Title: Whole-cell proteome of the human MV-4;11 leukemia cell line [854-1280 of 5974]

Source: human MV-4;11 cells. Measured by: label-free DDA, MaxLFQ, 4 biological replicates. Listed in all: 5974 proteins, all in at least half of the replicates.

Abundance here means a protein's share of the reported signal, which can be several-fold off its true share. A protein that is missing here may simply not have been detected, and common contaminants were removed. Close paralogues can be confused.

DNA topoisomerase 2-alpha (TOP2A) — 0.023%
Serine/arginine-rich splicing factor 9 (SRSF9) — 0.023%
Transcription elongation regulator 1 (TCERG1) — 0.023%
FAST kinase domain-containing protein 4 (TBRG4) — 0.023%
Large ribosomal subunit protein eL36 (RPL36) — 0.023%
Early endosome antigen 1 (EEA1) — 0.023%
Leukosialin (SPN) — 0.023%
Pyruvate dehydrogenase E1 component subunit alpha, somatic form, mitochondrial (PDHA1) — 0.023%
Eukaryotic translation initiation factor 4E (EIF4E) — 0.023%
AP-2 complex subunit beta (AP2B1) — 0.023%
Clathrin interactor 1 (CLINT1) — 0.023%
Thioredoxin-related transmembrane protein 1 (TMX1) — 0.023%
Nuclear pore complex protein Nup155 (NUP155) — 0.023%
Double-strand break repair protein MRE11 (MRE11) — 0.023%
Glutaredoxin-3 (GLRX3) — 0.023%
Eukaryotic translation initiation factor 6 (EIF6) — 0.023%
Dihydrolipoyllysine-residue succinyltransferase component of 2-oxoglutarate dehydrogenase complex, mitochondrial (DLST) — 0.023%
Sideroflexin-3 (SFXN3) — 0.023%
Protein flightless-1 homolog (FLII) — 0.023%
ADP-ribosylation factor-like protein 8B (ARL8B) — 0.023%
Myeloblastin (PRTN3) — 0.023%
Constitutive coactivator of PPAR-gamma-like protein 1 (FAM120A) — 0.023%
Proteasome adapter and scaffold protein ECM29 (ECPAS) — 0.023%
Bridging integrator 2 (BIN2) — 0.023%
Acidic leucine-rich nuclear phosphoprotein 32 family member E (ANP32E) — 0.023%
Proteasome subunit beta type-2 (PSMB2) — 0.022%
Ubiquitin-like modifier-activating enzyme 6 (UBA6) — 0.022%
THO complex subunit 2 (THOC2) — 0.022%
Chloride intracellular channel protein 4 (CLIC4) — 0.022%
Eukaryotic translation initiation factor 4 gamma 2 (EIF4G2) — 0.022%
Histone H1.3 (H1-3) — 0.022%
BOS complex subunit NOMO2 (NOMO2/NOMO3) — 0.022%
TAR DNA-binding protein 43 (TARDBP) — 0.022%
DnaJ homolog subfamily C member 8 (DNAJC8) — 0.022%
Atlastin-3 (ATL3) — 0.022%
Phosphatidylinositol 3,4,5-trisphosphate 5-phosphatase 1 (INPP5D) — 0.022%
Dynamin-like GTPase OPA1, mitochondrial (OPA1) — 0.022%
3-hydroxyacyl-CoA dehydrogenase type-2 (HSD17B10) — 0.022%
Insulin-like growth factor 2 mRNA-binding protein 2 (IGF2BP2) — 0.022%
Mitochondrial inner membrane m-AAA protease component AFG3L2 (AFG3L2) — 0.022%
Cytochrome c oxidase subunit 6B1 (COX6B1) — 0.022%
Dynactin subunit 1 (DCTN1) — 0.022%
Ubiquitin thioesterase OTUB1 (OTUB1) — 0.022%
Polyadenylate-binding protein 2 (PABPN1/BCL2L2) — 0.022%
Neutral amino acid transporter B(0) (SLC1A5) — 0.022%
Long-chain-fatty-acid--CoA ligase 4 (ACSL4) — 0.022%
BUB3-interacting and GLEBS motif-containing protein ZNF207 (ZNF207) — 0.022%
Flavin reductase (NADPH) (BLVRB) — 0.022%
Peroxiredoxin-4 (PRDX4) — 0.022%
CapZ-interacting protein (RCSD1) — 0.022%
Sulfide:quinone oxidoreductase, mitochondrial (SQOR) — 0.022%
Mitochondrial import receptor subunit TOM40 homolog (TOMM40) — 0.022%
Calumenin (CALU) — 0.022%
COMM domain-containing protein 2 (COMMD2) — 0.021%
Proteasome subunit beta type-7 (PSMB7) — 0.021%
Putative protein-lysine deacylase ABHD14B (ABHD14B) — 0.021%
RNA-binding protein 3 (RBM3) — 0.021%
Ribose-phosphate pyrophosphokinase 1 (PRPS1) — 0.021%
Splicing factor 1 (SF1) — 0.021%
Delta(14)-sterol reductase LBR (LBR) — 0.021%
DNA polymerase delta catalytic subunit (POLD1) — 0.021%
Annexin A4 (ANXA4) — 0.021%
Lysosome-associated membrane glycoprotein 1 (LAMP1) — 0.021%
Nucleoside diphosphate kinase A (NME1) — 0.021%
Serine/threonine-protein phosphatase PGAM5, mitochondrial (PGAM5) — 0.021%
Unconventional myosin-XVIIIa (MYO18A) — 0.021%
Coronin-1B (CORO1B) — 0.021%
Eukaryotic peptide chain release factor subunit 1 (ETF1) — 0.021%
Mitochondrial import inner membrane translocase subunit TIM44 (TIMM44) — 0.021%
Exosome complex component 10 (EXOSC10) — 0.021%
Beta-adrenergic receptor kinase 1 (GRK2) — 0.021%
Replication protein A 32 kDa subunit (RPA2) — 0.021%
RNA cytosine C(5)-methyltransferase NSUN2 (NSUN2) — 0.021%
Vacuolar protein sorting-associated protein 29 (VPS29) — 0.021%
Proteasome activator complex subunit 3 (PSME3) — 0.021%
Cytoskeleton-associated protein 5 (CKAP5) — 0.021%
SH3 domain-containing kinase-binding protein 1 (SH3KBP1) — 0.021%
Copine-1 (CPNE1) — 0.021%
Carbonyl reductase [NADPH] 1 (CBR1) — 0.021%
Endoplasmic reticulum transmembrane helix translocase (ATP13A1) — 0.021%
Proteasome subunit alpha type-4 (PSMA4) — 0.021%
Methionine adenosyltransferase 2 subunit beta (MAT2B) — 0.021%
Sorting nexin-2 (SNX2) — 0.021%
Single-stranded DNA-binding protein, mitochondrial (SSBP1) — 0.021%
Rap1 GTPase-GDP dissociation stimulator 1 (RAP1GDS1) — 0.021%
Cytochrome b-c1 complex subunit 8 (UQCRQ) — 0.021%
ATP-binding cassette sub-family B member 10, mitochondrial (ABCB10) — 0.021%
Cyclin-dependent kinase 1 (CDK1) — 0.021%
Intermembrane lipid transfer protein VPS13C (VPS13C) — 0.021%
Polyadenylate-binding protein 4 (PABPC4) — 0.021%
RNA transcription, translation and transport factor protein (RTRAF) — 0.021%
Proto-oncogene vav (VAV1) — 0.021%
Omega-amidase NIT2 (NIT2) — 0.021%
DnaJ homolog subfamily B member 1 (DNAJB1) — 0.021%
Scaffold attachment factor B1 (SAFB) — 0.02%
Serine/threonine-protein kinase 10 (STK10) — 0.02%
ATP-dependent RNA helicase DDX24 (DDX24) — 0.02%
Very-long-chain enoyl-CoA reductase (TECR) — 0.02%
NADPH:adrenodoxin oxidoreductase, mitochondrial (FDXR) — 0.02%
Clustered mitochondria protein homolog (CLUH) — 0.02%
Tyrosine-protein kinase CSK (CSK) — 0.02%
Ataxin-10 (ATXN10) — 0.02%
ATP-dependent RNA helicase DDX39A (DDX39A) — 0.02%
DAZ-associated protein 1 (DAZAP1) — 0.02%
Serine/threonine-protein phosphatase 2A 55 kDa regulatory subunit B alpha isoform (PPP2R2A) — 0.02%
Septin-6 (SEPTIN6) — 0.02%
Histone deacetylase complex subunit SAP18 (SAP18) — 0.02%
Ribosomal protein eL42-like (RPL36AL) — 0.02%
ATP-dependent RNA helicase DDX42 (DDX42) — 0.02%
Cystatin-B (CSTB) — 0.02%
Small nuclear ribonucleoprotein Sm D3 (SNRPD3) — 0.02%
Persulfide dioxygenase ETHE1, mitochondrial (ETHE1) — 0.02%
EF-hand domain-containing protein D2 (EFHD2) — 0.02%
Transmembrane protein 43 (TMEM43) — 0.02%
Protein kinase C delta type (PRKCD) — 0.02%
Succinate--CoA ligase [ADP/GDP-forming] subunit alpha, mitochondrial (SUCLG1) — 0.02%
DNA mismatch repair protein Msh2 (MSH2) — 0.02%
Sodium/potassium-transporting ATPase subunit beta-3 (ATP1B3) — 0.02%
Succinate--CoA ligase [GDP-forming] subunit beta, mitochondrial (SUCLG2) — 0.02%
PEST proteolytic signal-containing nuclear protein (PCNP) — 0.02%
Apoptosis regulator BAX (BAX) — 0.02%
U5 small nuclear ribonucleoprotein 40 kDa protein (SNRNP40) — 0.019%
Nuclear pore complex protein Nup50 (NUP50) — 0.019%
Serine/threonine-protein kinase Nek9 (NEK9) — 0.019%
Mitochondrial-processing peptidase subunit alpha (PMPCA) — 0.019%
Protein arginine N-methyltransferase 5 (PRMT5) — 0.019%
Ataxin-2-like protein (ATXN2L) — 0.019%
Uridine 5'-monophosphate synthase (UMPS) — 0.019%
Elongin-B (ELOB) — 0.019%
SAFB-like transcription modulator (SLTM) — 0.019%
Metallothionein-2 (MT2A/MT1G) — 0.019%
Far upstream element-binding protein 3 (FUBP3) — 0.019%
Hippocalcin-like protein 1 (HPCAL1) — 0.019%
Malectin (MLEC) — 0.019%
Transcription elongation factor SPT5 (SUPT5H) — 0.019%
Cell growth-regulating nucleolar protein (LYAR) — 0.019%
Dipeptidyl peptidase 2 (DPP7) — 0.019%
U2 small nuclear ribonucleoprotein A' (SNRPA1) — 0.019%
Exosome complex exonuclease RRP44 (DIS3) — 0.019%
Thioredoxin domain-containing protein 17 (TXNDC17) — 0.019%
[F-actin]-monooxygenase MICAL1 (MICAL1) — 0.019%
Dynactin subunit 2 (DCTN2) — 0.019%
Symplekin (SYMPK) — 0.019%
Cytochrome b5 type B (CYB5B) — 0.019%
Vacuolar protein sorting-associated protein 4B (VPS4B) — 0.019%
Histidine--tRNA ligase, cytoplasmic (HARS1) — 0.019%
Small nuclear ribonucleoprotein Sm D1 (SNRPD1) — 0.019%
Mitochondrial carrier homolog 2 (MTCH2) — 0.019%
Complex I assembly factor ACAD9, mitochondrial (ACAD9) — 0.019%
Cysteine and histidine-rich domain-containing protein 1 (CHORDC1) — 0.019%
Ras-related protein Rab-2A (RAB2A) — 0.019%
Nuclear cap-binding protein subunit 1 (NCBP1) — 0.019%
Enhancer of mRNA-decapping protein 4 (EDC4) — 0.019%
U4/U6.U5 tri-snRNP-associated protein 1 (SART1) — 0.019%
Polyribonucleotide nucleotidyltransferase 1, mitochondrial (PNPT1) — 0.019%
Gamma-glutamyl hydrolase (GGH) — 0.019%
Nardilysin (NRDC) — 0.019%
Proteasome subunit beta type-8 (PSMB8) — 0.019%
Dynamin-1-like protein (DNM1L) — 0.019%
DNA-directed RNA polymerase II subunit RPB2 (POLR2B) — 0.019%
Glyoxylate reductase/hydroxypyruvate reductase (GRHPR) — 0.019%
Cysteine--tRNA ligase, cytoplasmic (CARS1) — 0.019%
Succinate dehydrogenase [ubiquinone] iron-sulfur subunit, mitochondrial (SDHB) — 0.019%
Probable bifunctional dTTP/UTP pyrophosphatase/methyltransferase protein (ASMTL) — 0.019%
AP-3 complex subunit beta-1 (AP3B1) — 0.019%
Retinoblastoma-associated protein (RB1) — 0.019%
Dolichyl-diphosphooligosaccharide--protein glycosyltransferase subunit STT3B (STT3B) — 0.019%
Dihydrolipoyllysine-residue acetyltransferase component of pyruvate dehydrogenase complex, mitochondrial (DLAT) — 0.018%
Nuclear ubiquitous casein and cyclin-dependent kinase substrate 1 (NUCKS1) — 0.018%
Nucleolar transcription factor 1 (UBTF) — 0.018%
Translocator protein (TSPO) — 0.018%
ATP synthase F(0) complex subunit g, mitochondrial (ATP5MG) — 0.018%
Squalene synthase (FDFT1) — 0.018%
Probable ATP-dependent RNA helicase DDX23 (DDX23) — 0.018%
Putative heat shock protein HSP 90-beta 2 (HSP90AB2P) — 0.018%
Pericentriolar material 1 protein (PCM1) — 0.018%
TATA-binding protein-associated factor 2N (TAF15) — 0.018%
ATP-dependent DNA helicase Q1 (RECQL) — 0.018%
Ubiquitin-associated protein 2-like (UBAP2L) — 0.018%
3-ketoacyl-CoA thiolase, mitochondrial (ACAA2) — 0.018%
NADH dehydrogenase [ubiquinone] flavoprotein 1, mitochondrial (NDUFV1) — 0.018%
Elongin-C (ELOC) — 0.018%
Calponin-2 (CNN2) — 0.018%
Nuclear pore complex protein Nup133 (NUP133) — 0.018%
C-terminal-binding protein 1 (CTBP1) — 0.018%
Aldehyde dehydrogenase family 16 member A1 (ALDH16A1) — 0.018%
Band 4.1-like protein 2 (EPB41L2) — 0.018%
Sideroflexin-1 (SFXN1) — 0.018%
Calcium homeostasis endoplasmic reticulum protein (CHERP) — 0.018%
BH3-interacting domain death agonist (BID) — 0.018%
Developmentally-regulated GTP-binding protein 1 (DRG1) — 0.018%
Leucine-rich repeat-containing protein 47 (LRRC47) — 0.018%
Small nuclear ribonucleoprotein G (SNRPG/SNRPGP15) — 0.018%
Protein NDRG1 (NDRG1) — 0.018%
Coronin-1C (CORO1C) — 0.018%
Ras-related protein Rab-27A (RAB27A) — 0.018%
Calpain small subunit 1 (CAPNS1) — 0.018%
Protein canopy homolog 2 (CNPY2) — 0.018%
GTP-binding protein 4 (GTPBP4) — 0.018%
Integrin beta-1 (ITGB1) — 0.018%
ATP synthase F(1) complex subunit delta, mitochondrial (ATP5F1D) — 0.018%
Choline transporter-like protein 1 (SLC44A1) — 0.018%
Glutathione S-transferase kappa 1 (GSTK1) — 0.017%
Protein transport protein Sec61 subunit alpha isoform 1 (SEC61A1) — 0.017%
SWI/SNF-related matrix-associated actin-dependent regulator of chromatin subfamily D member 2 (SMARCD2) — 0.017%
HLA class I histocompatibility antigen, C alpha chain (HLA-C) — 0.017%
NADH dehydrogenase [ubiquinone] 1 beta subcomplex subunit 10 (NDUFB10) — 0.017%
Exportin-T (XPOT) — 0.017%
17S U2 SnRNP complex component HTATSF1 (HTATSF1) — 0.017%
Lysine-specific histone demethylase 1A (KDM1A) — 0.017%
Actin-like protein 6A (ACTL6A) — 0.017%
Serine/arginine repetitive matrix protein 1 (SRRM1) — 0.017%
Peptidyl-prolyl cis-trans isomerase D (PPID) — 0.017%
Histone acetyltransferase type B catalytic subunit (HAT1) — 0.017%
Eukaryotic translation initiation factor 2A (EIF2A) — 0.017%
Protein phosphatase 3 catalytic subunit alpha (PPP3CA) — 0.017%
Coiled-coil domain-containing protein 124 (CCDC124) — 0.017%
Nuclear pore complex protein Nup214 (NUP214) — 0.017%
Very-long-chain 3-oxoacyl-CoA reductase (HSD17B12) — 0.017%
28 kDa heat- and acid-stable phosphoprotein (PDAP1) — 0.017%
Zinc finger CCCH domain-containing protein 15 (ZC3H15) — 0.017%
Oxygen-dependent coproporphyrinogen-III oxidase, mitochondrial (CPOX) — 0.017%
Aspartate--tRNA ligase, mitochondrial (DARS2) — 0.017%
Glutamate-rich WD repeat-containing protein 1 (GRWD1) — 0.017%
Cytochrome b-c1 complex subunit 7 (UQCRB) — 0.017%
Histone H3.3 (H3-3A) — 0.017%
Thioredoxin reductase 1, cytoplasmic (TXNRD1) — 0.017%
Tumor protein D54 (TPD52L2) — 0.017%
Xaa-Pro dipeptidase (PEPD) — 0.017%
Sorting nexin-5 (SNX5) — 0.017%
COP9 signalosome complex subunit 2 (COPS2) — 0.017%
Transcription factor BTF3 homolog 4 (BTF3L4) — 0.017%
Small nuclear ribonucleoprotein-associated proteins B and B' (SNRPB/SNRPN) — 0.017%
Haloacid dehalogenase-like hydrolase domain-containing 5 (HDHD5) — 0.017%
Phospholipase A-2-activating protein (PLAA) — 0.017%
Signal transducer and activator of transcription 1-alpha/beta (STAT1) — 0.017%
Transportin-3 (TNPO3) — 0.017%
Sorting and assembly machinery component 50 homolog (SAMM50) — 0.017%
Guanine nucleotide-binding protein G(I)/G(S)/G(O) subunit gamma-5 (GNG5) — 0.017%
Cullin-4A (CUL4A) — 0.017%
Protein scribble homolog (SCRIB) — 0.017%
NudC domain-containing protein 1 (NUDCD1) — 0.017%
26S proteasome non-ATPase regulatory subunit 8 (PSMD8) — 0.017%
Brefeldin A-inhibited guanine nucleotide-exchange protein 1 (ARFGEF1) — 0.016%
RNA-binding protein EWS (EWSR1) — 0.016%
AP-3 complex subunit delta-1 (AP3D1) — 0.016%
Protein-tyrosine kinase 2-beta (PTK2B) — 0.016%
Serine/threonine-protein phosphatase 6 regulatory subunit 1 (PPP6R1) — 0.016%
Ubiquitin-conjugating enzyme E2 D3 (UBE2D3/UBE2D2) — 0.016%
Thymosin beta-10 (TMSB10) — 0.016%
Fumarylacetoacetase (FAH) — 0.016%
Protein SEC13 homolog (SEC13) — 0.016%
Polypyrimidine tract-binding protein 3 (PTBP3) — 0.016%
Lanosterol 14-alpha demethylase (CYP51A1) — 0.016%
Helicase SRCAP (SRCAP) — 0.016%
Cytochrome c oxidase subunit NDUFA4 (NDUFA4) — 0.016%
Rho guanine nucleotide exchange factor 6 (ARHGEF6) — 0.016%
Importin subunit alpha-5 (KPNA1) — 0.016%
Band 4.1-like protein 3 (EPB41L3) — 0.016%
Ubiquitin-conjugating enzyme E2 K (UBE2K) — 0.016%
Peptidyl-prolyl cis-trans isomerase FKBP5 (FKBP5) — 0.016%
Splicing factor 3A subunit 2 (SF3A2) — 0.016%
Small ribosomal subunit protein uS14 (RPS29) — 0.016%
mRNA turnover protein 4 homolog (MRTO4) — 0.016%
Glycogen [starch] synthase, muscle (GYS1) — 0.016%
Histone H2AX (H2AX) — 0.016%
Large ribosomal subunit protein uL29 (RPL35) — 0.016%
Pescadillo homolog (PES1) — 0.016%
Transcription elongation factor SPT6 (SUPT6H) — 0.016%
Adhesion G protein-coupled receptor E5 (ADGRE5) — 0.016%
Tropomodulin-3 (TMOD3) — 0.016%
Pyridoxal phosphate homeostasis protein (PLPBP) — 0.016%
ATP-binding cassette sub-family F member 2 (ABCF2) — 0.016%
4-trimethylaminobutyraldehyde dehydrogenase (ALDH9A1) — 0.016%
Calcium-binding protein 39 (CAB39) — 0.016%
Serine/arginine-rich splicing factor 10 (SRSF10) — 0.016%
Progranulin (GRN) — 0.016%
Midasin (MDN1) — 0.016%
Protein SGT1 homolog (SUGT1) — 0.016%
Liver carboxylesterase 1 (CES1) — 0.016%
Platelet-activating factor acetylhydrolase IB subunit beta (PAFAH1B1) — 0.016%
BRCA2 and CDKN1A-interacting protein (BCCIP) — 0.016%
26S proteasome non-ATPase regulatory subunit 4 (PSMD4) — 0.016%
ATPase inhibitor, mitochondrial (ATP5IF1) — 0.016%
Alpha-mannosidase 2C1 (MAN2C1) — 0.016%
Cytochrome c oxidase subunit 7C, mitochondrial (COX7C) — 0.016%
RNA-binding protein FXR1 (FXR1) — 0.016%
Costars family protein ABRACL (ABRACL) — 0.016%
Exportin-5 (XPO5) — 0.016%
ATP-dependent RNA helicase DDX19A (DDX19A) — 0.016%
Protein canopy homolog 3 (CNPY3) — 0.016%
Endothelial differentiation-related factor 1 (EDF1) — 0.016%
Casein kinase II subunit alpha (CSNK2A1/CSNK2A3) — 0.016%
Protein transport protein Sec24C (SEC24C) — 0.016%
F-box-like/WD repeat-containing protein TBL1XR1 (TBL1XR1) — 0.016%
Ribosome biogenesis protein WDR12 (WDR12) — 0.016%
Eukaryotic translation initiation factor 1 (EIF1) — 0.016%
Reticulon-4 (RTN4) — 0.016%
Sorting nexin-3 (SNX3) — 0.016%
Cytochrome c oxidase copper chaperone (COX17) — 0.016%
Mediator of DNA damage checkpoint protein 1 (MDC1) — 0.016%
N-alpha-acetyltransferase 10 (NAA10) — 0.016%
Signal recognition particle subunit SRP54 (SRP54) — 0.016%
Nuclear pore complex protein Nup107 (NUP107) — 0.016%
NADH dehydrogenase [ubiquinone] iron-sulfur protein 2, mitochondrial (NDUFS2) — 0.015%
DNA ligase 1 (LIG1) — 0.015%
A-kinase anchor protein 17A (AKAP17A) — 0.015%
Exocyst complex component 4 (EXOC4) — 0.015%
NADH dehydrogenase [ubiquinone] iron-sulfur protein 6, mitochondrial (NDUFS6) — 0.015%
Formin-like protein 1 (FMNL1) — 0.015%
AP-2 complex subunit mu (AP2M1) — 0.015%
Long-chain-fatty-acid--CoA ligase 1 (ACSL1) — 0.015%
Cold-inducible RNA-binding protein (CIRBP) — 0.015%
1-phosphatidylinositol 4,5-bisphosphate phosphodiesterase gamma-2 (PLCG2) — 0.015%
Transcription factor A, mitochondrial (TFAM) — 0.015%
U2 small nuclear ribonucleoprotein B'' (SNRPB2) — 0.015%
Serine/threonine-protein phosphatase 5 (PPP5C) — 0.015%
Mesencephalic astrocyte-derived neurotrophic factor (MANF) — 0.015%
Succinyl-CoA:3-ketoacid coenzyme A transferase 1, mitochondrial (OXCT1) — 0.015%
2',3'-cyclic-nucleotide 3'-phosphodiesterase (CNP) — 0.015%
Hexokinase-1 (HK1) — 0.015%
Eukaryotic translation initiation factor 1A, Y-chromosomal (EIF1AY) — 0.015%
Beta-adducin (ADD2) — 0.015%
Importin-9 (IPO9) — 0.015%
Bromodomain-containing protein 4 (BRD4) — 0.015%
S-methyl-5'-thioadenosine phosphorylase (MTAP) — 0.015%
COP9 signalosome complex subunit 4 (COPS4) — 0.015%
AP-1 complex subunit gamma-1 (AP1G1) — 0.015%
cAMP-dependent protein kinase type I-alpha regulatory subunit (PRKAR1A) — 0.015%
Vesicle-trafficking protein SEC22b (SEC22B) — 0.015%
Cyclin-dependent kinase 6 (CDK6) — 0.015%
Non-histone chromosomal protein HMG-17 (HMGN2) — 0.015%
Replication protein A 14 kDa subunit (RPA3) — 0.015%
Sorbitol dehydrogenase (SORD) — 0.015%
Hepatoma-derived growth factor-related protein 2 (HDGFL2) — 0.015%
Prosaposin (PSAP) — 0.015%
NSFL1 cofactor p47 (NSFL1C) — 0.015%
Palmitoyl-protein thioesterase 1 (PPT1) — 0.015%
Protein-L-isoaspartate(D-aspartate) O-methyltransferase (PCMT1) — 0.015%
WD repeat-containing protein 43 (WDR43) — 0.015%
L-xylulose reductase (DCXR) — 0.015%
Serine/threonine-protein kinase 26 (STK26) — 0.015%
AT-rich interactive domain-containing protein 1A (ARID1A) — 0.015%
RNA-binding protein 12 (RBM12) — 0.015%
Cytoplasmic dynein 1 light intermediate chain 1 (DYNC1LI1) — 0.015%
U4/U6 small nuclear ribonucleoprotein Prp31 (PRPF31) — 0.015%
Cytoplasmic FMR1-interacting protein 1 (CYFIP1) — 0.015%
dCTP pyrophosphatase 1 (DCTPP1) — 0.015%
Cathepsin Z (CTSZ) — 0.015%
Serine/threonine-protein kinase TAO3 (TAOK3) — 0.015%
Mitochondrial import inner membrane translocase subunit TIM50 (TIMM50) — 0.015%
Cation-dependent mannose-6-phosphate receptor (M6PR) — 0.015%
Voltage-gated potassium channel subunit beta-2 (KCNAB2) — 0.015%
Small ribosomal subunit protein eS4, Y isoform 1 (RPS4Y1) — 0.015%
Translocation protein SEC63 homolog (SEC63) — 0.015%
Coatomer subunit epsilon (COPE) — 0.015%
Cytochrome c (CYCS) — 0.015%
Transmembrane emp24 domain-containing protein 9 (TMED9) — 0.015%
Cytosolic acyl coenzyme A thioester hydrolase (ACOT7) — 0.015%
Phosphatidylinositol-3-phosphatase SAC1 (SACM1L) — 0.015%
WD40 repeat-containing protein SMU1 (SMU1) — 0.015%
Histone H1.10 (H1-10) — 0.015%
Transmembrane emp24 domain-containing protein 2 (TMED2) — 0.015%
Small COPII coat GTPase SAR1A (SAR1A) — 0.015%
Gem-associated protein 5 (GEMIN5) — 0.015%
Amidophosphoribosyltransferase (PPAT) — 0.015%
RNA-binding protein 4 (RBM4) — 0.015%
Nck-associated protein 1-like (NCKAP1L) — 0.015%
Exportin-7 (XPO7) — 0.015%
Glycylpeptide N-tetradecanoyltransferase 1 (NMT1) — 0.015%
ATPase GET3 (GET3) — 0.015%
Small glutamine-rich tetratricopeptide repeat-containing protein alpha (SGTA) — 0.015%
Brain acid soluble protein 1 (BASP1) — 0.014%
Tyrosine-protein kinase BTK (BTK) — 0.014%
Rho GTPase-activating protein 17 (ARHGAP17) — 0.014%
NADH dehydrogenase [ubiquinone] 1 alpha subcomplex subunit 8 (NDUFA8) — 0.014%
Nuclear pore complex protein Nup153 (NUP153) — 0.014%
DENN domain-containing protein 3 (DENND3) — 0.014%
Protein kinase C and casein kinase substrate in neurons protein 2 (PACSIN2) — 0.014%
Cathepsin B (CTSB) — 0.014%
Tubulin beta-6 chain (TUBB6) — 0.014%
Elongation factor G, mitochondrial (GFM1) — 0.014%
m7GpppX diphosphatase (DCPS) — 0.014%
Ubiquitin carboxyl-terminal hydrolase (UCHL5) — 0.014%
GTP:AMP phosphotransferase AK3, mitochondrial (AK3) — 0.014%
Adenosine deaminase (ADA) — 0.014%
Tetratricopeptide repeat protein 1 (TTC1) — 0.014%
Serine/threonine-protein phosphatase 6 regulatory subunit 3 (PPP6R3) — 0.014%
Methionine aminopeptidase 2 (METAP2) — 0.014%
Nucleolysin TIAR (TIAL1) — 0.014%
Cleavage and polyadenylation specificity factor subunit 2 (CPSF2) — 0.014%
Osteoclast-stimulating factor 1 (OSTF1) — 0.014%
Ribosome biogenesis protein BOP1 (BOP1) — 0.014%
Ubiquitin carboxyl-terminal hydrolase 39 (USP39) — 0.014%
Serine/threonine-protein kinase N1 (PKN1) — 0.014%
Alpha-endosulfine (ENSA) — 0.014%
Mannosyl-oligosaccharide glucosidase (MOGS) — 0.014%
UBX domain-containing protein 7 (UBXN7) — 0.014%
E3 ubiquitin-protein ligase MYCBP2 (MYCBP2) — 0.014%
Spliceosome associated factor 3, U4/U6 recycling protein (SART3) — 0.014%
E3 ubiquitin-protein ligase TRIM4 (TRIM4) — 0.014%
MAP kinase-activating death domain protein (MADD) — 0.014%
Phosphoenolpyruvate carboxykinase [GTP], mitochondrial (PCK2) — 0.014%
Nicotinate phosphoribosyltransferase (NAPRT) — 0.014%
RNA-binding protein RO60 (RO60) — 0.014%
Isovaleryl-CoA dehydrogenase, mitochondrial (IVD) — 0.014%
Engulfment and cell motility protein 1 (ELMO1) — 0.014%
Translocon-associated protein subunit alpha (SSR1) — 0.014%
Transcriptional repressor p66-alpha (GATAD2A) — 0.014%
U4/U6 small nuclear ribonucleoprotein Prp4 (PRPF4) — 0.014%
Beta-2-microglobulin (B2M) — 0.014%
Phosphoinositide 3-kinase adapter protein 1 (PIK3AP1) — 0.014%
Charged multivesicular body protein 4b (CHMP4B) — 0.014%
Platelet endothelial cell adhesion molecule (PECAM1) — 0.014%
tRNA methyltransferase 10 homolog C (TRMT10C) — 0.014%
Nuclear pore glycoprotein p62 (NUP62) — 0.014%
Prefoldin subunit 3 (VBP1) — 0.014%
Large proline-rich protein BAG6 (BAG6) — 0.014%
DNA-binding protein Ikaros (IKZF1) — 0.014%
Dual specificity mitogen-activated protein kinase kinase 2 (MAP2K2) — 0.014%
Jupiter microtubule associated homolog 1 (JPT1) — 0.014%
Histone H2A type 2-B (H2AC21) — 0.014%
Tyrosine-protein phosphatase non-receptor type 11 (PTPN11) — 0.014%
GTPase-activating protein and VPS9 domain-containing protein 1 (GAPVD1) — 0.014%
Oxysterol-binding protein 1 (OSBP) — 0.014%
EH domain-containing protein 1 (EHD1) — 0.014%
PAT complex subunit CCDC47 (CCDC47) — 0.014%